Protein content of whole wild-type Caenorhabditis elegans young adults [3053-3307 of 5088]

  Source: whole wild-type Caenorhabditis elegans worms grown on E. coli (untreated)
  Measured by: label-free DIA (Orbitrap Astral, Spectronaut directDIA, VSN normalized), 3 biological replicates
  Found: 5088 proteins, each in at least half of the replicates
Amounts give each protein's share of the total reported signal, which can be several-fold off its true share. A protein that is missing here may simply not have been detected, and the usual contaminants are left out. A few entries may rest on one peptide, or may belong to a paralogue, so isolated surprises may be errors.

gene	accession	name	abundance (ppm)
sars-2	G5EF77	serine--tRNA ligase	25
aman-2	Q2PJ74	Alpha-mannosidase	25
fzy-1	Q09373	WD repeat-containing protein fzy-1	25
emc-6	Q7KPW6	ER membrane protein complex subunit 6	25
mel-28	Q18508	Protein mel-28	25
toca-1	Q19253	Transducer of Cdc42-dependent actin assembly protein 1 homolog	25
yars-2	H2KZL6	Tyrosine--tRNA ligase	25
C52B9.4	Q22938	Transmembrane protein 87A	25
pqbp-1.1	O16786	WW domain-containing protein	25
CELE_F57B10.8	O44734	Activator of basal transcription 1	25
nop-1	Q09314	Pseudocleavage protein nop-1	25
nhr-49	O45666	Nuclear hormone receptor family member nhr-49	25
rab-6.1	P34213	Ras-related protein rab-6.1	25
pbrm-1	G5EEY5	Bromo domain-containing protein	25
air-1	G5EDL3	Aurora kinase	25
hda-3	G5ECH0	Histone deacetylase	25
CELE_K08C7.6	G5EBP0	GLPGLI family protein	25
ttr-30	Q22341	TransThyretin-Related family domain	25
div-1	Q21625	DNA polymerase alpha subunit B	25
C27F2.9	Q95QU1	JmjC domain-containing protein	25
imb-1	Q9BIB8	Importin N-terminal domain-containing protein	25
ptps-1	O02058	Putative 6-pyruvoyl tetrahydrobiopterin synthase	25
ooc-5	Q95NU5	Torsin-like protein	25
CELE_Y77E11A.7	U4PEX3	Dynein heavy chain 1, axonemal	25
C02F5.3	P34280	Uncharacterized GTP-binding protein C02F5.3	25
oac-52	O45884	Acyl_transf_3 domain-containing protein	24
stim-1	G5EF60	Stromal interaction molecule 1	24
gip-2	G5EF84	Gamma-tubulin interacting protein 2	24
CELE_T04A8.8	Q22144	Rad60/SUMO-like domain-containing protein	24
mlst-8	P91040	Target of rapamycin complex subunit lst8	24
dct-6	Q09313	Protein dct-6	24
inx-3	Q19746	Innexin-3	24
cdk-12	P46551	Cyclin-dependent kinase 12	24
CELE_F57C2.5	O62265	Strictosidine synthase conserved region domain-containing protein	24
jmjd-5	Q17765	Glucosamine 6-phosphate N-acetyltransferase	24
bca-2	D3NQA9	Carbonic anhydrase	24
tmem-120	O76687	Transmembrane protein 120 homolog	24
coq-5	P34666	2-methoxy-6-polyprenyl-1,4-benzoquinol methylase, mitochondrial	24
tps-1	Q7YZT6	Alpha,alpha-trehalose-phosphate synthase [UDP-forming] 1	24
mdt-10	P45966	Mediator of RNA polymerase II transcription subunit 10	24
CELE_D2092.4	P91194	Thioredoxin domain-containing protein	24
CELE_F42A10.7	Q20312	MD-2-related lipid-recognition domain-containing protein	24
timm-17B.1	O44477	Probable mitochondrial import inner membrane translocase subunit tim-17B.1	24
CELE_F58B3.6	Q20965	Interferon-related developmental regulator N-terminal domain-containing protein	24
sorb-1	G5EC32	Sorbin and SH3 domain-containing protein 1 homolog	24
bas-1	O45137	Aromatic-L-amino-acid decarboxylase	24
lin-35	G5EDT1	Retinoblastoma-like protein homolog lin-35	24
cdc-73	Q9N5U5	Cell division cycle protein 73	24
thoc-7	Q9U3S3	THO complex subunit 7 homolog	24
ate-1	P90914	Arginyl-tRNA--protein transferase 1	24
mrpl-13	Q95QL2	Ribosomal protein L13	24
dcap-2	O62255	m7GpppN-mRNA hydrolase dcap-2	24
C08E8.4	G5EFJ3	NADAR domain-containing protein	24
CELE_Y67H2A.7	Q95PY9	Peptidase M3A/M3B catalytic domain-containing protein	24
hint-3	D3KFR7	Adenosine 5'-monophosphoramidase HINT3	24
homt-1	Q9N4D9	Alpha N-terminal protein methyltransferase 1	24
luc-7l3	Q8ITY5	Luc7-like protein 3	24
F57B9.1	Q20939	Putative pyridoxamine 5'-phosphate oxidase	24
cav-1	Q94051	Caveolin-1	24
aakg-1	A0A1T5HUK9	CBS domain-containing protein	24
CELE_K08D8.6	G5ECH9	CUB-like domain-containing protein	24
ent-1	G5EDJ3	Equilibrative nucleoside transporter 1	24
herc-1	Q9BL11	HECT domain-containing protein	24
skih-2	Q19103	Helicase SKI2W	24
CELE_T27E7.1	O45855	Secreted protein	24
patr-1	Q20374	Protein PAT1 homolog 1	24
C55A6.10	A0A486WVH5	NARG2_C domain-containing protein	24
cpna-1	H2KYS8	Copine family protein 1	24
mtx-2	P34599	Metaxin-2 homolog	24
daf-25	Q9N3Q8	Dauer abnormal formation protein 25	24
ggtb-1	P41992	Probable geranylgeranyl transferase type-2 subunit beta	24
CELE_ZC443.1	Q23320	NADP-dependent oxidoreductase domain-containing protein	24
dhs-20	Q20012	Retinol dehydrogenase 7	24
bub-1	Q21776	Mitotic checkpoint serine/threonine-protein kinase bub-1	24
CELE_Y53C12B.1	O18215	U3 small nucleolar RNA-associated protein 13 C-terminal domain-containing protein	24
tatn-1	Q93703	Tyrosine aminotransferase	24
srp-1	G5EE40	Serine or cysteine protease inhibitor	24
CELE_T24H7.9	Q7JPE4	GyrI-like small molecule binding domain-containing protein	24
mans-2	Q18788	Mannosyl-oligosaccharide 1,2-alpha-mannosidase mans-2	24
cab-1	Q93249	Protein cab-1	24
C29F3.7	O17616	CUB-like domain-containing protein	24
smn-1	G5EC16	Survival motor neuron protein	24
pmp-5	H2L034	ABC transporter domain-containing protein	24
imp-2	P49049	Intramembrane protease 2	24
ssup-72	Q22453	RNA polymerase II subunit A C-terminal domain phosphatase ssup-72	24
CELE_F33H2.2	O62219	Protein FAM91A1	24
fat-7	G5EGH6	Delta(9)-fatty-acid desaturase fat-7	24
acl-6	Q22949	Probable glycerol-3-phosphate acyltransferase, mitochondrial	24
sde-2	G5EC45	Replication stress response regulator SDE2	24
rpb-10	Q9GR61	DNA-directed RNA polymerases I, II, and III subunit RPABC5	24
C13B7.6	Q95X12	Uncharacterized protein	24
jac-1	Q9U308	Juxtamembrane domain-associated catenin	24
dap-3	G5EFC8	Small ribosomal subunit protein mS29	24
gla-3	O02289	C3H1-type domain-containing protein	24
clec-50	Q9XUL7	C-type lectin domain-containing protein	23
CELE_F55D10.4	Q20827	G_PROTEIN_RECEP_F1_2 domain-containing protein	23
ZK1128.1	Q09644	Protein arginine methyltransferase NDUFAF7 homolog, mitochondrial	23
CELE_F35H10.6	Q20070	Spindle and kinetochore-associated protein 2	23
lys-5	Q20967	Lysozyme-like protein 5	23
dhs-30	Q65ZI3	Rhodanese domain-containing protein	23
ntl-9	Q18224	CCR4-NOT transcription complex subunit 9	23
cal-5	Q18136	EF-hand domain-containing protein	23
sup-17	G5EFD9	Disintegrin and metalloproteinase domain-containing protein 10 homolog	23
F35C8.5	Q20027	Cholesterol 25-hydroxylase-like protein	23
CELE_T19H12.3	Q8MPT1	Secreted salivary protein	23
ugt-19	Q9TYY5	Glucuronosyltransferase	23
cyp-34a9	H2KY69	CYtochrome P450 family	23
CELE_F27C1.2	Q6BEW1	Copper transport protein	23
CELE_F17E9.5	O61521	DUF7087 domain-containing protein	23
CELE_F14H3.6	O45367	Non-structural maintenance of chromosomes element 4	23
glt-1	Q10901	Excitatory amino acid transporter	23
CELE_F42A9.8	Q20317	CBFD_NFYB_HMF domain-containing protein	23
ufbp-1	P34623	DDRGK domain-containing protein 1	23
cebp-1	Q18909	CCAAT/enhancer-binding protein homolog 1	23
csnk-1	Q8WQ99	Casein kinase I gamma	23
mog-5	Q09530	Probable pre-mRNA-splicing factor ATP-dependent RNA helicase mog-5	23
C48B4.10	P34364	Uncharacterized protein C48B4.10	23
CELE_Y87G2A.2	Q9U1Q5	Acyl-coenzyme A thioesterase 8	23
cest-32	Q95YC4	Carboxylic ester hydrolase	23
syd-2	Q21049	Liprin-alpha	23
hpo-31	Q93795	CCA tRNA nucleotidyltransferase 1, mitochondrial	23
CELE_T15B7.1	Q5ZR75	Fibrinogen C-terminal domain-containing protein	23
CELE_T20F5.7	P91483	RING-type domain-containing protein	23
ntl-4	W6RTE4	CCR4-NOT transcription complex subunit 4	23
CELE_Y54G11A.3	Q9XVZ6	RNA helicase	23
klp-15	P91400	Kinesin motor domain-containing protein	23
pus-1	Q9XXN0	Pseudouridine synthase I TruA alpha/beta domain-containing protein	23
egg-6	P90920	Leucine-rich repeat-containing protein egg-6	23
pgp-6	Q22656	p-GlycoProtein related	23
dnj-27	Q9XWE1	DnaJ homolog subfamily C member 10	23
CELE_K10D3.4	Q21418	BPTI/Kunitz inhibitor domain-containing protein	23
vha-4	G5EDB8	V-type proton ATPase 21 kDa proteolipid subunit c''	23
retr-1	P34431	Retrotransposon-like protein 1	23
CELE_Y94H6A.7	A7WK41	Low molecular weight phosphotyrosine protein phosphatase	23
T16G12.1	Q22531	Putative aminopeptidase-2	23
ttb-1	O16991	Transcription initiation factor IIB	23
daf-16	O16850	Forkhead box protein O	23
noca-1	G5EEK3	Non-centrosomal microtubule array protein 1	23
tap-1	G5EEM6	TGF-beta-activated kinase 1 and MAP3K7-binding protein 1	23
pdxk-1	O01824	Putative pyridoxal kinase	23
bcas-2	Q22417	Pre-mRNA-splicing factor SPF27	23
dpl-1	Q22703	Transcription factor dpl-1	23
ZK1127.5	Q23400	Probable RNA 3'-terminal phosphate cyclase-like protein	23
cutc-1	P34630	Copper homeostasis protein cutC homolog	23
CELE_W04A8.1	A0A8S4Q990	protein-serine/threonine phosphatase	23
hap-1	Q9GYG4	Inosine triphosphate pyrophosphatase	23
C09F9.2	O62055	EGF-like domain-containing protein	23
B0035.13	Q17437	Fungal lipase-like domain-containing protein	23
mrpl-32	Q04907	Large ribosomal subunit protein bL32m	23
CELE_ZK1127.13	E1B6Q6	Phage tail protein	23
efl-1	G5EF11	E2F/DP family winged-helix DNA-binding domain-containing protein	23
CELE_Y54G11A.1	Q9XVZ7	PKD_channel domain-containing protein	23
CELE_Y62F5A.9	Q8T3A5	Uncharacterized protein	23
nstp-4	O16658	UDP-N-acetylglucosamine/UDP-N-acetylgalactosamine transporter nstp-4	23
fis-2	Q6AHP8	FIS1-related protein fis-2	23
acl-2	Q22267	Putative 1-acyl-sn-glycerol-3-phosphate acyltransferase acl-2	23
C01B4.6	G5ECR6	Aldose 1-epimerase	23
mrps-6	O61791	Small ribosomal subunit protein bS6m	23
pes-2.1	G5ECQ5	F-box domain-containing protein	23
dylt-1	Q19416	DYnein Light chain (Tctex type)	23
kin-20	Q20471	Casein kinase I isoform delta	23
stc-1	Q20752	Heat shock 70 kDa protein 13	23
C56A3.5	Q18877	Leucine-rich repeat-containing protein	23
thoc-2	Q18033	THO complex subunit 2	23
ostd-1	P91390	Dolichyl-diphosphooligosaccharide--protein glycosyltransferase subunit 2	23
rbm-12	Q9U304	RRM domain-containing protein	23
ZK512.8	P34646	Uncharacterized protein ZK512.8	23
Y106G6E.4	Q9XWE6	Probable 5-formyltetrahydrofolate cyclo-ligase	23
mel-11	G5ECD7	cGMP-dependent protein kinase interacting domain-containing protein	23
bud-31	P34313	Protein BUD31 homolog	23
kup-1	P34705	Protein kup-1	23
CELE_F13H10.8	Q1ZXU7	Small subunit of serine palmitoyltransferase	23
CELE_F11D5.1	H2KZQ0	PH domain-containing protein	23
cbp-1	P34545	Protein cbp-1	23
C55A6.4	P90779	DeHydrogenases, Short chain	23
ergo-1	O61931	Piwi-like protein ergo-1	23
sam-10	B7FAS6	Single-stranded DNA-binding protein homolog sam-10	23
C25A1.20	E2JL03	Proteasome assembly chaperone 3	23
sec-16a.2	H2KZQ8	Protein transport protein sec16	23
ubc-15	A0A1T5HUK0	E2 ubiquitin-conjugating enzyme	23
F36D4.5	H2KZK4	Desumoylating isopeptidase 1 homolog	23
cerk-1	Q9TZI1	Ceramide kinase 1	23
CELE_Y71H2AM.20	Q9BL35	Serine/threonine-protein phosphatase 2A activator	23
jmjc-1	O01658	Bifunctional lysine-specific demethylase and histidyl-hydroxylase NO66	23
smg-4	Q8WQF3	UPF3 domain-containing protein	23
memi-3	O45603	MEiosis-to-MItosis transition associated	23
dnj-9	P91243	J domain-containing protein	23
hpo-6	Q95Y17	CUB_2 domain-containing protein	23
mdf-1	G5EFM0	MAD (Yeast Mitosis arrest DeFicient) related	23
dpy-28	Q9U2M1	Condensin complex subunit 1	22
CELE_Y25C1A.8	H2KYA0	Zinc finger Ran-binding domain-containing protein 2	22
thoc-3	P91867	WD_REPEATS_REGION domain-containing protein	22
lsy-27	O45526	Zinc finger protein lsy-27	22
egl-21	O17754	Carboxypeptidase E	22
vem-1	Q7YZW5	Protein vem-1	22
mpst-6	G5ECA0	Rhodanese domain-containing protein	22
nas-37	Q93243	Zinc metalloproteinase nas-37	22
lonp-2	Q9XW87	Lon protease homolog 2, peroxisomal	22
CELE_F45F2.10	Q22974	ANK_REP_REGION domain-containing protein	22
CELE_Y17G7B.12	Q9XXI3	RNA exonuclease 4	22
zipt-15	U4PS08	Zinc transporter ZIP8	22
ugt-26	H2KYQ0	UDP-glucuronosyltransferase	22
ubxn-4	P34631	UBX domain-containing protein 4	22
smgl-1	P90841	Neuroblastoma-amplified sequence	22
pro-3	Q9NEU2	Protein SDA1 homolog	22
CELE_F09E10.7	A0A078BPG0	DUF4440 domain-containing protein	22
CELE_Y71H2AM.1	Q9BL28	N(6)-L-threonylcarbamoyladenine synthase	22
frh-1	Q9TY03	Frataxin, mitochondrial	22
brap-2	Q95QN6	BRCA1-associated protein homolog 2	22
nlp-24	Q20011	Neuropeptide-Like Protein	22
CELE_ZK792.5	Q23591	Nucleolar protein 9	22
F59B2.3	P34480	N-acetylglucosamine-6-phosphate deacetylase	22
cyp-29a2	G5EC97	Cytochrome P450	22
mmab-1	Q18218	Cobalamin adenosyltransferase-like domain-containing protein	22
rpl-37.1	O62388	Ribosomal protein L37	22
C45E5.1	Q18645	Glycerol-3-phosphate phosphatase	22
lido-9	O17149	Alcohol dehydrogenase transcription factor myb/sant-like protein	22
anp-1	Q22317	Aminopeptidase	22
rbmx-2	Q18318	RRM domain-containing protein	22
C05C12.5	Q17648	Phosphoprotein	22
vms-1	P34511	tRNA endonuclease vms-1	22
ssq-1	Q21294	Sperm-Specific family, class Q	22
wwp-1	Q9N2Z7	E3 ubiquitin-protein ligase wwp-1	22
CELE_Y48A6B.7	Q9XXD0	CMP/dCMP-type deaminase domain-containing protein	22
CELE_Y53C12A.10	B7WNB4	tRNA-uridine aminocarboxypropyltransferase 1	22
tin-9.2	Q9Y0V2	Mitochondrial import inner membrane translocase subunit Tim10B	22
CELE_F32D8.5	Q9U3H0	Transmembrane protein 70 homolog, mitochondrial	22
bir-1	G5EFA2	Chromosomal passenger complex protein bir-1	22
htp-2	Q95XC8	HORMA domain-containing protein	22
cec-7	Q9XWW0	Chromo domain-containing protein	22
mmad-1	Q9XWC9	Methylmalonic aciduria and homocystinuria type D homolog, mitochondrial	22
acox-1.6	Q93839	Acyl-coenzyme A oxidase	22
atg-18	O16466	Autophagy-related protein 18	22
CELE_F26E4.4	P90847	DNA-directed RNA polymerase III subunit RPC4	22
rha-2	P34305	Putative ATP-dependent RNA helicase rha-2	22
CELE_T19D12.1	Q22579	VWFA domain-containing protein	22
cyk-7	P34325	Cytokinesis defective protein 7	22
cus-2	Q9BL57	RRM domain-containing protein	22
C11D2.4	O45069	Queuosine 5'-phosphate N-glycosylase/hydrolase	22
lem-2	Q9XTB5	LEM protein 2	22
hum-5	G5ECZ0	Myosin IA	22
ced-2	Q9NHC3	Cell death abnormality protein 2	22
trmt-6	Q94416	tRNA (adenine(58)-N(1))-methyltransferase non-catalytic subunit TRM6	22
itx-1	O45000	InTestinal NeureXin-like	22
CELE_R02C2.7	Q7KPV8	DUF4440 domain-containing protein	22
knl-3	O76406	Kinetochore NuLl	22
spcs-1	O44953	Signal peptidase complex subunit 1	22
iars-2	E2JL04	isoleucine--tRNA ligase	22
pkc-1	P34885	Protein kinase C-like 1B	22
Y57A10A.29	Q9NA72	Succinate dehydrogenase assembly factor 2, mitochondrial	22
trd-1	P41842	Tetratricopeptide repeat-containing protein trd-1	22
metl-5	Q18511	rRNA N(6)-adenosine-methyltransferase metl-5	22
CELE_Y47D9A.1	Q9N4V3	Nucleotidyl transferase domain-containing protein	22
acox-3	Q20992	Acyl-coenzyme A oxidase acox-3	22
symk-1	O16929	DUF3453 domain-containing protein	22